tprkb, EKC/KEOPS complex subunit TPRKB in Danio rerio

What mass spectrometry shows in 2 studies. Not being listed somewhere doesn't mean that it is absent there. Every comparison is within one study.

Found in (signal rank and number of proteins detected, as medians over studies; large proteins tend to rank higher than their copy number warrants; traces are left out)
ventricle: rank 2300 of 5000 (1 study)
atrium: rank 2500 of 5300 (1 study)
larval trunk: rank 3000 of 6800 (1 study)